# Ccl25 (C-C motif chemokine 25) in Mus musculus [O35903]

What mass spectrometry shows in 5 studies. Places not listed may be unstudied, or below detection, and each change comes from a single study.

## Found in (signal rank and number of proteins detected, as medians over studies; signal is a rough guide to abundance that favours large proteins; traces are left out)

- thymus	no. 2100 of 8000 (1 study)
- small intestine	no. 4600 of 6900 (1 study)

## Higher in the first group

- mini-gut organoids grown from mouse Lgr5+ intestinal stem cells in Matrigel; differentiated enterocyte-like state (Wnt inhibition with IWP-2) vs crypt-like state (Wnt stimulation with CHIR99021): 8.2-fold (n=3)
- mini-gut organoids grown in Matrigel from mouse Lgr5+ intestinal stem cells; differentiated (Wnt inhibition, IWP-2) vs crypt-like (Wnt stimulation, CHIR99021): 8.2-fold (n=3)
- cultured mouse keratinocytes co-cultured with dermal fibroblasts; Foxn1 overexpression vs GFP control, both in normoxia: 15-fold

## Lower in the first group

- isolated glomeruli of mice; anti-THSD7A IgG vs control IgG, in wild-type mice: 1.5-fold (n=7)